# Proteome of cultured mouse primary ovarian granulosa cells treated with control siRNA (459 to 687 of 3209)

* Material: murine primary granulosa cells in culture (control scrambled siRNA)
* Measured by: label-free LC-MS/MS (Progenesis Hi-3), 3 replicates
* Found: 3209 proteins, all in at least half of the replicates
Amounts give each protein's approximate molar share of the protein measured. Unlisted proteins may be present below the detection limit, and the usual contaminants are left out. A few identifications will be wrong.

Atp5mf (ATP synthase F(0) complex subunit f, mitochondrial): 0.044%; Cryab (Alpha-crystallin B chain): 0.043%; Psmc1 (26S proteasome regulatory subunit 4): 0.043%; Pcbp2 (Poly(rC)-binding protein 2): 0.043%; Itgav (Integrin alpha-V): 0.043%; Cast (Calpastatin): 0.043%; Ctnnd1 (Catenin delta-1): 0.043%; Atp5po (ATP synthase peripheral stalk subunit OSCP, mitochondrial): 0.043%.
Psma7 (Proteasome subunit alpha type-7): 0.042%; Vapb (Vesicle-associated membrane protein-associated protein B): 0.042%; Ctnnb1 (Catenin beta-1): 0.042%; Nrdc (Nardilysin): 0.042%; Rac3 (Ras-related C3 botulinum toxin substrate 3): 0.042%; Adh5 (Alcohol dehydrogenase class-3): 0.041%; Hsph1 (Heat shock protein 105 kDa): 0.041%; Itgb1 (Integrin beta-1): 0.041%.
Rap1b (Ras-related protein Rap-1b): 0.041%; Arcn1 (Coatomer subunit delta): 0.041%; Txnl1 (Thioredoxin-like protein 1): 0.041%; Fus (RNA-binding protein FUS): 0.041%; Rps27l (Small ribosomal subunit protein eS27-like): 0.041%; Got2 (Aspartate aminotransferase, mitochondrial): 0.041%; Ciapin1 (Anamorsin): 0.041%; Rab5c (Ras-related protein Rab-5C): 0.041%.
Cyc1 (Cytochrome c1, heme protein, mitochondrial): 0.041%; Acaa2 (3-ketoacyl-CoA thiolase, mitochondrial): 0.041%; Samhd1 (Deoxynucleoside triphosphate triphosphohydrolase SAMHD1): 0.04%; Aars1 (Alanine--tRNA ligase, cytoplasmic): 0.04%; Comt (Catechol O-methyltransferase): 0.04%; Epdr1 (Mammalian ependymin-related protein 1): 0.04%; Aifm1 (Apoptosis-inducing factor 1, mitochondrial): 0.04%; Caprin1 (Caprin-1): 0.04%.
Sptan1/Fyb2 (Spectrin alpha chain, non-erythrocytic 1): 0.04%; Acly (ATP-citrate synthase): 0.04%; Lrrfip1 (Leucine-rich repeat flightless-interacting protein 1): 0.04%; Acot7 (Cytosolic acyl coenzyme A thioester hydrolase): 0.039%; Ubqln1 (Ubiquilin-1): 0.039%; Sacm1l (Phosphatidylinositol-3-phosphatase SAC1): 0.039%; Ppa1 (Inorganic pyrophosphatase): 0.039%; Snd1 (Staphylococcal nuclease domain-containing protein 1): 0.039%.
Psma4 (Proteasome subunit alpha type-4): 0.039%; Glo1 (Lactoylglutathione lyase): 0.039%; Mylk/Mylk3/Mapk13 (Myosin light chain kinase, smooth muscle): 0.039%; Picalm (Phosphatidylinositol-binding clathrin assembly protein): 0.038%; Ipo4 (Importin-4): 0.038%; Coro1c (Coronin-1C): 0.038%; Septin2 (Septin-2): 0.038%; Stmn1/Stmn2 (Stathmin): 0.038%.
Rcn2 (Reticulocalbin-2): 0.038%; Eif2s3x (Eukaryotic translation initiation factor 2 subunit 3, X-linked): 0.038%; Usp5 (Ubiquitin carboxyl-terminal hydrolase 5): 0.038%; Srrt (Serrate RNA effector molecule homolog): 0.038%; H1-3 (Histone H1.3): 0.038%; Nudc (Nuclear migration protein nudC): 0.038%; Psmd1 (26S proteasome non-ATPase regulatory subunit 1): 0.038%; Atp5pf (ATP synthase peripheral stalk subunit F6, mitochondrial): 0.038%.
Rpl26 (Large ribosomal subunit protein uL24): 0.037%; Rpl35 (Large ribosomal subunit protein uL29): 0.037%; Lap3 (Cytosol aminopeptidase): 0.037%; Lgmn (Legumain): 0.037%; Actr2 (Actin-related protein 2): 0.037%; Mvp (Major vault protein): 0.037%; Akap8 (A-kinase anchor protein 8): 0.037%; Nasp (Nuclear autoantigenic sperm protein): 0.037%.
Ptges3 (Prostaglandin E synthase 3): 0.037%; Myo1c (Unconventional myosin-Ic): 0.037%; Lman2 (Vesicular integral-membrane protein VIP36): 0.037%; Faf2 (FAS-associated factor 2): 0.036%; Ddx17 (Probable ATP-dependent RNA helicase DDX17): 0.036%; Akr1c21 (Aldo-keto reductase family 1 member C21): 0.036%; Actr3 (Actin-related protein 3): 0.036%; Itga5 (Integrin alpha-5): 0.036%.
Ctps1 (CTP synthase 1): 0.036%; Copg1 (Coatomer subunit gamma-1): 0.036%; Gyg1 (Glycogenin-1): 0.036%; Got1 (Aspartate aminotransferase, cytoplasmic): 0.036%; Plaa (Phospholipase A-2-activating protein): 0.036%; Hsd17b10 (3-hydroxyacyl-CoA dehydrogenase type-2): 0.036%; Xpo1 (Exportin-1): 0.036%; Tufm (Elongation factor Tu, mitochondrial): 0.036%.
Arl1 (ADP-ribosylation factor-like protein 1): 0.036%; Hnrnpl (Heterogeneous nuclear ribonucleoprotein L): 0.036%; Ktn1 (Kinectin): 0.035%; Ssr4 (Translocon-associated protein subunit delta): 0.035%; Dhfr (Dihydrofolate reductase): 0.035%; Psme2 (Proteasome activator complex subunit 2): 0.035%; Psmc2 (26S proteasome regulatory subunit 7): 0.035%; Abcb1b (ATP-dependent translocase ABCB1): 0.035%.
Rpl18a (Large ribosomal subunit protein eL20): 0.035%; Rab1b (Ras-related protein Rab-1B): 0.035%; Vat1 (Synaptic vesicle membrane protein VAT-1 homolog): 0.035%; Akr1b8 (Aldose reductase-related protein 2): 0.035%; Vwa5a (von Willebrand factor A domain-containing protein 5A): 0.035%; Cndp2 (Cytosolic non-specific dipeptidase): 0.035%; Prkcsh (Glucosidase 2 subunit beta): 0.035%; Rab2a (Ras-related protein Rab-2A): 0.035%.
Cox6c (Cytochrome c oxidase subunit 6C): 0.035%; Atp2a2/Atp2a1 (Sarcoplasmic/endoplasmic reticulum calcium ATPase 2): 0.034%; Psmb1 (Proteasome subunit beta type-1): 0.034%; Aprt (Adenine phosphoribosyltransferase): 0.034%; Mtdh (Protein LYRIC): 0.034%; Dad1 (Dolichyl-diphosphooligosaccharide--protein glycosyltransferase subunit DAD1): 0.034%; Psmc5 (26S proteasome regulatory subunit 8): 0.034%; Krt8 (Keratin, type II cytoskeletal 8): 0.034%.
Eif3e (Eukaryotic translation initiation factor 3 subunit E): 0.034%; P4ha1 (Prolyl 4-hydroxylase subunit alpha-1): 0.034%; Sec31a (Protein transport protein Sec31A): 0.034%; Atp5me (ATP synthase F(0) complex subunit e, mitochondrial): 0.034%; Crabp2 (Cellular retinoic acid-binding protein 2): 0.034%; Nucb1 (Nucleobindin-1): 0.034%; Idh3a (Isocitrate dehydrogenase [NAD] subunit alpha, mitochondrial): 0.034%; Copb1 (Coatomer subunit beta): 0.033%.
St13 (Hsc70-interacting protein): 0.033%; Sh3bgrl (Adapter Sh3bgrl): 0.033%; Capzb (F-actin-capping protein subunit beta): 0.033%; Capn2 (Calpain-2 catalytic subunit): 0.033%; Psmd14 (26S proteasome non-ATPase regulatory subunit 14): 0.033%; Gnb4 (Guanine nucleotide-binding protein subunit beta-4): 0.033%; Lmnb1 (Lamin-B1): 0.033%; Abracl (Costars family protein ABRACL): 0.032%.
Txndc17 (Thioredoxin domain-containing protein 17): 0.032%; Pdlim1 (PDZ and LIM domain protein 1): 0.032%; Eif4a3 (Eukaryotic initiation factor 4A-III): 0.032%; Hmgb1 (High mobility group protein B1): 0.032%; Sar1a (Small COPII coat GTPase SAR1A): 0.032%; Fau (Ubiquitin-like FUBI-ribosomal protein eS30 fusion protein): 0.032%; Ide (Insulin-degrading enzyme): 0.032%; Rbbp7 (Histone-binding protein RBBP7): 0.032%.
Psma3 (Proteasome subunit alpha type-3): 0.032%; Dnajb11 (DnaJ homolog subfamily B member 11): 0.032%; Dynlt1 (Dynein light chain Tctex-type 1): 0.032%; Etf1 (Eukaryotic peptide chain release factor subunit 1): 0.032%; Hsd17b12 (Very-long-chain 3-oxoacyl-CoA reductase): 0.032%; Nmt1 (Glycylpeptide N-tetradecanoyltransferase 1): 0.032%; Tmed2 (Transmembrane emp24 domain-containing protein 2): 0.032%; Kpna4 (Importin subunit alpha-3): 0.032%.
Tmed9 (Transmembrane emp24 domain-containing protein 9): 0.032%; Selenom (Selenoprotein M): 0.031%; Psmd13 (26S proteasome non-ATPase regulatory subunit 13): 0.031%; Kars1 (Lysine--tRNA ligase): 0.031%; Lasp1 (LIM and SH3 domain protein 1): 0.031%; Htra1 (Serine protease HTRA1): 0.031%; Gtf2i (General transcription factor II-I): 0.031%; Spcs2 (Signal peptidase complex subunit 2): 0.031%.
Tubb3 (Tubulin beta-3 chain): 0.031%; Palld (Palladin): 0.031%; Plin3 (Perilipin-3): 0.031%; Carhsp1 (Calcium-regulated heat stable protein 1): 0.031%; Ppp1r12a (Protein phosphatase 1 regulatory subunit 12A): 0.031%; Ppic (Peptidyl-prolyl cis-trans isomerase C): 0.031%; Sec61b (Protein transport protein Sec61 subunit beta): 0.031%; Lamp1 (Lysosome-associated membrane glycoprotein 1): 0.031%.
Ganab (Neutral alpha-glucosidase AB): 0.03%; Phgdh (D-3-phosphoglycerate dehydrogenase): 0.03%; Ppp2r2d (Serine/threonine-protein phosphatase 2A 55 kDa regulatory subunit B delta isoform): 0.03%; Isyna1 (Inositol-3-phosphate synthase 1): 0.03%; Rnh1 (Ribonuclease inhibitor): 0.03%; Cpsf6 (Cleavage and polyadenylation specificity factor subunit 6): 0.03%; Hspa14 (Heat shock 70 kDa protein 14): 0.03%; Map4 (Microtubule-associated protein 4): 0.03%.
Psma6 (Proteasome subunit alpha type-6): 0.03%; Marcksl1 (MARCKS-related protein): 0.03%; Lars1 (Leucine--tRNA ligase, cytoplasmic): 0.03%; Ddx1 (ATP-dependent RNA helicase DDX1): 0.03%; Hars1 (Histidine--tRNA ligase, cytoplasmic): 0.03%; Vps35 (Vacuolar protein sorting-associated protein 35): 0.03%; Nup155 (Nuclear pore complex protein Nup155): 0.03%; Elovl1 (Very long chain fatty acid elongase 1): 0.03%.
Ppp2cb (Serine/threonine-protein phosphatase 2A catalytic subunit beta isoform): 0.029%; Tmx1 (Thioredoxin-related transmembrane protein 1): 0.029%; Capza1 (F-actin-capping protein subunit alpha-1): 0.029%; Slc25a1 (Tricarboxylate transport protein, mitochondrial): 0.029%; Capza2 (F-actin-capping protein subunit alpha-2): 0.029%; Cox7a2 (Cytochrome c oxidase subunit 7A2, mitochondrial): 0.029%; Dynlrb1 (Dynein light chain roadblock-type 1): 0.029%; Cct6b (T-complex protein 1 subunit zeta-2): 0.029%.
Lpp (Lipoma-preferred partner homolog): 0.029%; Myo1b/Myo3b (Unconventional myosin-Ib): 0.029%; Cstb (Cystatin-B): 0.029%; Sf3b3 (Splicing factor 3B subunit 3): 0.029%; Prkag1 (5'-AMP-activated protein kinase subunit gamma-1): 0.029%; Atp5mg (ATP synthase F(0) complex subunit g, mitochondrial): 0.029%; Cavin1 (Caveolae-associated protein 1): 0.029%; Mtnd4 (NADH-ubiquinone oxidoreductase chain 4): 0.029%.
Echs1 (Enoyl-CoA hydratase, mitochondrial): 0.029%; Ddx5 (Probable ATP-dependent RNA helicase DDX5): 0.029%; Fkbp10 (Peptidyl-prolyl cis-trans isomerase FKBP10): 0.029%; Sars1 (Serine--tRNA ligase, cytoplasmic): 0.029%; Ilvbl (2-hydroxyacyl-CoA lyase 2): 0.029%; H1-1 (Histone H1.1): 0.029%; Iars1 (Isoleucine--tRNA ligase, cytoplasmic): 0.029%; Umps (Uridine 5'-monophosphate synthase): 0.029%.
Sf3b1 (Splicing factor 3B subunit 1): 0.029%; Coro1b (Coronin-1B): 0.029%; Septin9 (Septin-9): 0.029%; Clta (Clathrin light chain A): 0.029%; Ap1b1 (AP-1 complex subunit beta-1): 0.029%; Mgst1 (Microsomal glutathione S-transferase 1): 0.028%; Park7 (Parkinson disease protein 7 homolog): 0.028%; Iqgap1 (Ras GTPase-activating-like protein IQGAP1): 0.028%.
Txnrd1 (Thioredoxin reductase 1, cytoplasmic): 0.028%; Eif3l (Eukaryotic translation initiation factor 3 subunit L): 0.028%; Dars1 (Aspartate--tRNA ligase, cytoplasmic): 0.028%; Dag1 (Dystroglycan 1): 0.028%; Glud1 (Glutamate dehydrogenase 1, mitochondrial): 0.028%; Cttn (Src substrate cortactin): 0.028%; Fabp5 (Fatty acid-binding protein 5): 0.028%; Lman1 (Protein ERGIC-53): 0.028%.
Rpl21 (Large ribosomal subunit protein eL21): 0.028%; Pdlim5 (PDZ and LIM domain protein 5): 0.027%; Fkbp4 (Peptidyl-prolyl cis-trans isomerase FKBP4): 0.027%; Gars1 (Glycine--tRNA ligase): 0.027%; Gmps (GMP synthase [glutamine-hydrolyzing]): 0.027%; Ube2k/Ofd1 (Ubiquitin-conjugating enzyme E2 K): 0.027%; Srpra (Signal recognition particle receptor subunit alpha): 0.027%; Ugp2 (UTP--glucose-1-phosphate uridylyltransferase): 0.027%.
Fkbp5 (Peptidyl-prolyl cis-trans isomerase FKBP5): 0.027%; Aldh18a1 (Delta-1-pyrroline-5-carboxylate synthase): 0.027%; Pcyox1 (Prenylcysteine oxidase 1): 0.027%; Mlec (Malectin): 0.027%; Psmc6 (26S proteasome regulatory subunit 10B): 0.027%; Snrpd3 (Small nuclear ribonucleoprotein Sm D3): 0.027%; Actr1a (Alpha-centractin): 0.027%; U2af1 (Splicing factor U2AF 35 kDa subunit): 0.027%.
Aldh3a2 (Aldehyde dehydrogenase family 3 member A2): 0.027%; Cdc37 (Hsp90 co-chaperone Cdc37): 0.027%; Eif3m (Eukaryotic translation initiation factor 3 subunit M): 0.026%; Psmd6 (26S proteasome non-ATPase regulatory subunit 6): 0.026%; Pdxdc1 (Pyridoxal-dependent decarboxylase domain-containing protein 1): 0.026%.